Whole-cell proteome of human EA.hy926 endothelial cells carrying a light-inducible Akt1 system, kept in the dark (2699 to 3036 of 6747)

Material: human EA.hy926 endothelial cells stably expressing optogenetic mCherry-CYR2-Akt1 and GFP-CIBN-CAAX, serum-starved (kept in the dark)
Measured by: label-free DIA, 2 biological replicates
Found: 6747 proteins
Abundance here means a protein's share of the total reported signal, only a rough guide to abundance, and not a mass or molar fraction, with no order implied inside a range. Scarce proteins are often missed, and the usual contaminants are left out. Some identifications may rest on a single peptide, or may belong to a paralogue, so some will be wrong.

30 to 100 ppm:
Gene	Name
ABCF3	ATP-binding cassette sub-family F member 3
ABR	Active breakpoint cluster region-related protein
ACSF2	Medium-chain acyl-CoA ligase ACSF2, mitochondrial
ACSS2	Acetyl-coenzyme A synthetase, cytoplasmic
ADD3	Gamma-adducin
ADPGK	ADP-dependent glucokinase
AGPAT5	1-acyl-sn-glycerol-3-phosphate acyltransferase epsilon
AGTRAP	Type-1 angiotensin II receptor-associated protein
AHCTF1	Protein ELYS
AIDA	Axin interactor, dorsalization-associated protein
AKAP9	A-kinase anchor protein 9
ALDH4A1	Delta-1-pyrroline-5-carboxylate dehydrogenase, mitochondrial
ANAPC13	Anaphase-promoting complex subunit 13
ANAPC7	Anaphase-promoting complex subunit 7
APOL2	Apolipoprotein L2
APPL1	DCC-interacting protein 13-alpha
ARFGAP3	ADP-ribosylation factor GTPase-activating protein 3
ARIH1	E3 ubiquitin-protein ligase ARIH1
ASAP1	Arf-GAP with SH3 domain, ANK repeat and PH domain-containing protein 1
ASCC1	Activating signal cointegrator 1 complex subunit 1
ATG7	Ubiquitin-like modifier-activating enzyme ATG7
ATP6AP1	V-type proton ATPase subunit S1
ATP6V1D	V-type proton ATPase subunit D
ATXN7L3B	Ataxin-7-like protein 3B
AXL	Tyrosine-protein kinase receptor UFO
B2M	Beta-2-microglobulin
BCHE	Cholinesterase
BCL3	B-cell lymphoma 3 protein
BCORL1	BCL-6 corepressor-like protein 1
BLOC1S2	Biogenesis of lysosome-related organelles complex 1 subunit 2
BLVRA	Biliverdin reductase A
BUD31	Protein BUD31 homolog
C12orf57	Protein C10
C15orf40	UPF0235 protein C15orf40
CCDC47	PAT complex subunit CCDC47
CCDC93	Coiled-coil domain-containing protein 93
CD99	CD99 antigen
CDC123	Translation initiation factor eIF2 assembly protein
CDC23	Cell division cycle protein 23 homolog
CDC34	Ubiquitin-conjugating enzyme E2 R1
CDC42EP1	Cdc42 effector protein 1
CDC42EP2	Cdc42 effector protein 2
CDKN2AIPNL	CDKN2AIP N-terminal-like protein
CFAP20	Cilia- and flagella-associated protein 20
CFAP210	Cilia- and flagella- associated protein 210
CHLSN	Protein cholesin
CIP2A	Protein CIP2A
CISD2	CDGSH iron-sulfur domain-containing protein 2
CIT	Citron Rho-interacting kinase
CKS1B	Cyclin-dependent kinases regulatory subunit 1
CLPP	ATP-dependent Clp protease proteolytic subunit, mitochondrial
CMSS1	Protein CMSS1
CMTR1	Cap-specific mRNA (nucleoside-2'-O-)-methyltransferase 1
CNOT3	CCR4-NOT transcription complex subunit 3
COA3	Cytochrome c oxidase assembly factor 3 homolog, mitochondrial
COA4	Cytochrome c oxidase assembly factor 4 homolog, mitochondrial
COA7	Cytochrome c oxidase assembly factor 7
COMMD5	COMM domain-containing protein 5
COMMD9	COMM domain-containing protein 9
COPRS	Coordinator of PRMT5 and differentiation stimulator
COPS7B	COP9 signalosome complex subunit 7b
CPD	Carboxypeptidase D
CPSF3	Cleavage and polyadenylation specificity factor subunit 3
CPSF4	Cleavage and polyadenylation specificity factor subunit 4
CRAT	Carnitine O-acetyltransferase
CSNK1D	Casein kinase I isoform delta
CSNK2A2	Casein kinase II subunit alpha'
CTSL	Procathepsin L
CTTNBP2NL	CTTNBP2 N-terminal-like protein
CTU2	Cytoplasmic tRNA 2-thiolation protein 2
CUL5	Cullin-5
CYB5A	Cytochrome b5
CYTH1	Cytohesin-1
DAG1	Dystroglycan 1
DCUN1D1	DCN1-like protein 1
DDX41	Probable ATP-dependent RNA helicase DDX41
DDX56	Probable ATP-dependent RNA helicase DDX56
DECR2	Peroxisomal 2,4-dienoyl-CoA reductase [(3E)-enoyl-CoA-producing]
DENND10	DENN domain-containing protein 10
DERL1	Derlin-1
DERL2	Derlin-2
DFFA	DNA fragmentation factor subunit alpha
DGKA	Diacylglycerol kinase alpha
DHPS	Deoxyhypusine synthase
DHX38	Pre-mRNA-splicing factor ATP-dependent RNA helicase PRP16
DLG1	Disks large homolog 1
DNAAF5	Dynein axonemal assembly factor 5
DNAJC2	DnaJ homolog subfamily C member 2
DPF2	Zinc finger protein ubi-d4
DVL2	Segment polarity protein dishevelled homolog DVL-2
DYNLL2	Dynein light chain 2, cytoplasmic
EBP	3-beta-hydroxysteroid-Delta(8),Delta(7)-isomerase
EGFL7	Epidermal growth factor-like protein 7
EIF2D	Eukaryotic translation initiation factor 2D
ELOVL5	Very long chain fatty acid elongase 5
EMC2	ER membrane protein complex subunit 2
EML1	Echinoderm microtubule-associated protein-like 1
EPS8	Epidermal growth factor receptor kinase substrate 8
ERC1	ELKS/Rab6-interacting/CAST family member 1
ERCC6L	DNA excision repair protein ERCC-6-like
ERG28	Ergosterol biosynthetic protein 28 homolog
ERLEC1	Endoplasmic reticulum lectin 1
ETNK1	Ethanolamine kinase 1
FAM114A2	Protein FAM114A2
FBN1	Fibrillin-1
FHIP2A	FHF complex subunit HOOK interacting protein 2A
FIBP	Acidic fibroblast growth factor intracellular-binding protein
FIS1	Mitochondrial fission 1 protein
FMNL3	Formin-like protein 3
FMR1	Fragile X messenger ribonucleoprotein 1
FNBP1	Formin-binding protein 1
FNTA	Protein farnesyltransferase/geranylgeranyltransferase type-1 subunit alpha
FRG1	Protein FRG1
FRMD6	FERM domain-containing protein 6
GABPA	GA-binding protein alpha chain
GALNT7	N-acetylgalactosaminyltransferase 7
GCSH	Glycine cleavage system H protein, mitochondrial
GGCT	Gamma-glutamylcyclotransferase
GLA	Alpha-galactosidase A
GLMN	Glomulin
GLTP	Glycolipid transfer protein
GNG5	Guanine nucleotide-binding protein G(I)/G(S)/G(O) subunit gamma-5
GOLGA4	Golgin subfamily A member 4
GOLIM4	Golgi integral membrane protein 4
GPD2	Glycerol-3-phosphate dehydrogenase, mitochondrial
GSDME	Gasdermin-E
GSK3A	Glycogen synthase kinase-3 alpha
GYS1	Glycogen [starch] synthase, muscle
H2AX	Histone H2AX
HDHD2	Haloacid dehalogenase-like hydrolase domain-containing protein 2
HDHD5	Haloacid dehalogenase-like hydrolase domain-containing 5
HGH1	Protein HGH1 homolog
HHIP	Hedgehog-interacting protein
HINT2	Adenosine 5'-monophosphoramidase HINT2
HMGCL	Hydroxymethylglutaryl-CoA lyase, mitochondrial
HPF1	Histone PARylation factor 1
HRAS	GTPase HRas
HSF1	Heat shock factor protein 1
HSPA12B	Heat shock 70 kDa protein 12B
IDI1	Isopentenyl-diphosphate Delta-isomerase 1
IGFBP7	Insulin-like growth factor-binding protein 7
IKBKG	NF-kappa-B essential modulator
ILKAP	Integrin-linked kinase-associated serine/threonine phosphatase 2C
INPP1	Inositol polyphosphate 1-phosphatase
INPPL1	Phosphatidylinositol 3,4,5-trisphosphate 5-phosphatase 2
IPO8	Importin-8
ISCA2	Iron-sulfur cluster assembly 2 homolog, mitochondrial
ISG15	Ubiquitin-like protein ISG15
ITCH	E3 ubiquitin-protein ligase Itchy homolog
ITGB3	Integrin beta-3
JAM3	Junctional adhesion molecule C
JUND	Transcription factor JunD
KANK2	KN motif and ankyrin repeat domain-containing protein 2
KIF11	Kinesin-like protein KIF11
KIF23	Kinesin-like protein KIF23
L2HGDH	L-2-hydroxyglutarate dehydrogenase, mitochondrial
LACTB2	Endoribonuclease LACTB2
LAMTOR4	Ragulator complex protein LAMTOR4
LRBA	Lipopolysaccharide-responsive and beige-like anchor protein
LRRFIP1	Leucine-rich repeat flightless-interacting protein 1
LRWD1	Leucine-rich repeat and WD repeat-containing protein 1
LXN	Latexin
MAGEA1	Melanoma-associated antigen 1
MAGT1	Dolichyl-diphosphooligosaccharide--protein glycosyltransferase subunit MAGT1
MAK16	Protein MAK16 homolog
MAN2A1	Alpha-mannosidase 2
MAP4K5	Mitogen-activated protein kinase kinase kinase kinase 5
MBD3	Methyl-CpG-binding domain protein 3
MCU	Calcium uniporter protein, mitochondrial
MEA1	Male-enhanced antigen 1
MED15	Mediator of RNA polymerase II transcription subunit 15
MED20	Mediator of RNA polymerase II transcription subunit 20
METTL16	RNA N(6)-adenosine-methyltransferase METTL16
MORC2	ATPase MORC2
MRI1	Methylthioribose-1-phosphate isomerase
MRPL16	Large ribosomal subunit protein uL16m
MRPL20	Large ribosomal subunit protein bL20m
MRPL28	Large ribosomal subunit protein bL28m
MRPS10	Small ribosomal subunit protein uS10m
MRPS17	Small ribosomal subunit protein uS17m
MRPS18A	Large ribosomal subunit protein mL66
MTA3	Metastasis-associated protein MTA3
MYCT1	Myc target protein 1
MYO1B	Unconventional myosin-Ib
NAGA	Alpha-N-acetylgalactosaminidase
NARS2	Asparaginyl-tRNA synthetase
NBAS	NBAS subunit of NRZ tethering complex
NCBP2	Nuclear cap-binding protein subunit 2
NDUFA11	NADH dehydrogenase [ubiquinone] 1 alpha subcomplex subunit 11
NDUFA6	NADH dehydrogenase [ubiquinone] 1 alpha subcomplex subunit 6
NDUFB6	NADH dehydrogenase [ubiquinone] 1 beta subcomplex subunit 6
NDUFS4	NADH dehydrogenase [ubiquinone] iron-sulfur protein 4, mitochondrial
NEDD4	E3 ubiquitin-protein ligase NEDD4
NFYC	Nuclear transcription factor Y subunit gamma
NIP7	60S ribosome subunit biogenesis protein NIP7 homolog
NLE1	Notchless protein homolog 1
NOL3	Nucleolar protein 3
NOP16	Nucleolar protein 16
NOVA2	RNA-binding protein Nova-2
NPM3	Nucleoplasmin-3
NSMCE4A	Non-structural maintenance of chromosomes element 4 homolog A
NUB1	NEDD8 ultimate buster 1
NUDT3	Diphosphoinositol polyphosphate phosphohydrolase 1
NUDT9	ADP-ribose pyrophosphatase, mitochondrial
NUP62	Nuclear pore glycoprotein p62
NXNL1	Nucleoredoxin-like protein 1
OAS1	2'-5'-oligoadenylate synthase 1
OPA1	Dynamin-like GTPase OPA1, mitochondrial
OTULIN	Ubiquitin thioesterase otulin
PARP4	Protein mono-ADP-ribosyltransferase PARP4
PARVB	Beta-parvin
PBXIP1	Pre-B-cell leukemia transcription factor-interacting protein 1
PDXK	Pyridoxal kinase
PHC2	Polyhomeotic-like protein 2
PIK3R4	Phosphoinositide 3-kinase regulatory subunit 4
PKLR	Pyruvate kinase PKLR
PLAA	Phospholipase A-2-activating protein
PLEKHO2	Pleckstrin homology domain-containing family O member 2
PLSCR1	Phospholipid scramblase 1
PLXNA2	Plexin-A2
PNPLA6	Patatin-like phospholipase domain-containing protein 6
POGZ	Pogo transposable element with ZNF domain
POLR2K	DNA-directed RNA polymerases I, II, and III subunit RPABC4
POLR2L	DNA-directed RNA polymerases I, II, and III subunit RPABC5
POP1	Ribonucleases P/MRP protein subunit POP1
PPIE	Peptidyl-prolyl cis-trans isomerase E
PPIG	Peptidyl-prolyl cis-trans isomerase G
PPP1R10	Serine/threonine-protein phosphatase 1 regulatory subunit 10
PPP4R4	Serine/threonine-protein phosphatase 4 regulatory subunit 4
PPP6R1	Serine/threonine-protein phosphatase 6 regulatory subunit 1
PRAF2	PRA1 family protein 2
PRKAG2	5'-AMP-activated protein kinase subunit gamma-2
PRPF38A	Pre-mRNA-splicing factor 38A
PRPF39	Pre-mRNA-processing factor 39
PRTFDC1	Phosphoribosyltransferase domain-containing protein 1
PTGES2	Prostaglandin E synthase 2
PTPN23	Tyrosine-protein phosphatase non-receptor type 23
PUM1	Pumilio homolog 1
PYGL	Glycogen phosphorylase, liver form
QRICH1	Transcriptional regulator QRICH1
RAB32	Ras-related protein Rab-32
RAB3B	Ras-related protein Rab-3B
RABEPK	Rab9 effector protein with kelch motifs
RABGAP1	Rab GTPase-activating protein 1
RAD23A	UV excision repair protein RAD23 homolog A
RASA1	Ras GTPase-activating protein 1
RBM26	RNA-binding protein 26
RBM28	RNA-binding protein 28
RIN2	Ras and Rab interactor 2
RNF113A	E3 ubiquitin-protein ligase RNF113A
RNF2	E3 ubiquitin-protein ligase RING2
RNF40	E3 ubiquitin-protein ligase BRE1B
RPAP3	RNA polymerase II-associated protein 3
RPIA	Ribose-5-phosphate isomerase
RPP30	Ribonuclease P protein subunit p30
RPS6KA4	Ribosomal protein S6 kinase alpha-4
RRP8	Ribosomal RNA-processing protein 8
RTCA	RNA 3'-terminal phosphate cyclase
SCAF11	Protein SCAF11
SCAMP3	Secretory carrier-associated membrane protein 3
SCYL2	SCY1-like protein 2
SDF4	45 kDa calcium-binding protein
SEC24B	Protein transport protein Sec24B
SERPINB9	Serpin B9
SH3GLB2	Endophilin-B2
SHPK	Sedoheptulokinase
SIN3A	Paired amphipathic helix protein Sin3a
SLC25A12	Electrogenic aspartate/glutamate antiporter SLC25A12, mitochondrial
SLC2A1	Solute carrier family 2, facilitated glucose transporter member 1
SLC30A7	Zinc transporter 7
SLTM	SAFB-like transcription modulator
SMARCD2	SWI/SNF-related matrix-associated actin-dependent regulator of chromatin subfamily D member 2
SNAP29	Synaptosomal-associated protein 29
SNRPE	Small nuclear ribonucleoprotein E
SNX27	Sorting nexin-27
SORBS2	Sorbin and SH3 domain-containing protein 2
SPAG5	Sperm-associated antigen 5
SPG21	Maspardin
SPNS1	Protein spinster homolog 1
SPOCK1	Testican-1
SRA1	Steroid receptor RNA activator 1
SRSF4	Serine/arginine-rich splicing factor 4
STAU2	Double-stranded RNA-binding protein Staufen homolog 2
STIM1	Stromal interaction molecule 1
STK38L	Serine/threonine-protein kinase 38-like
STUB1	E3 ubiquitin-protein ligase CHIP
STX12	Syntaxin-12
STX7	Syntaxin-7
STXBP1	Syntaxin-binding protein 1
SUMF1	Formylglycine-generating enzyme
SYNE3	Nesprin-3
TAB1	TGF-beta-activated kinase 1 and MAP3K7-binding protein 1
TAPBP	Tapasin
TERF2IP	Telomeric repeat-binding factor 2-interacting protein 1
THUMPD3	tRNA (guanine(6)-N(2))-methyltransferase THUMP3
TIMP1	Metalloproteinase inhibitor 1
TK2	Thymidine kinase 2, mitochondrial
TMBIM6	Bax inhibitor 1
TMEM165	Putative divalent cation/proton antiporter TMEM165
TNS2	Tensin-2
TOLLIP	Toll-interacting protein
TP53BP1	TP53-binding protein 1
TP53RK	EKC/KEOPS complex subunit TP53RK
TRADD	Tumor necrosis factor receptor type 1-associated DEATH domain protein
TRAPPC3	Trafficking protein particle complex subunit 3
TRIM22	E3 ubiquitin-protein ligase TRIM22
TSNAX	Translin-associated protein X
TSPAN11	Tetraspanin-11
TST	Thiosulfate sulfurtransferase
TXNDC9	Thioredoxin domain-containing protein 9
UBE2G1	Ubiquitin-conjugating enzyme E2 G1
UBE3C	Ubiquitin-protein ligase E3C
UBQLN2	Ubiquilin-2
UFL1	E3 UFM1-protein ligase 1
UPF3B	Regulator of nonsense transcripts 3B
UPP1	Uridine phosphorylase 1
UQCC2	Ubiquinol-cytochrome c reductase complex assembly factor 2
UQCR10	Cytochrome b-c1 complex subunit 9
USP9X	Ubiquitin carboxyl-terminal hydrolase 9X
UTP15	U3 small nucleolar RNA-associated protein 15 homolog
VAC14	Protein VAC14 homolog
VAMP5	Vesicle-associated membrane protein 5
VIRMA	Protein virilizer homolog
VPS25	Vacuolar protein-sorting-associated protein 25
VPS51	Vacuolar protein sorting-associated protein 51 homolog
WDR36	WD repeat-containing protein 36
WDR44	WD repeat-containing protein 44
WDR74	WD repeat-containing protein 74
WWC3	Protein WWC3
WWP2	NEDD4-like E3 ubiquitin-protein ligase WWP2
WWTR1	WW domain-containing transcription regulator protein 1
XPO5	Exportin-5
YIPF5	Protein YIPF5
YJU2	Splicing factor YJU2
YTHDC2	3'-5' RNA helicase YTHDC2
ZC3H11A	Zinc finger CCCH domain-containing protein 11A
ZC3H13	Zinc finger CCCH domain-containing protein 13
ZCCHC8	Zinc finger CCHC domain-containing protein 8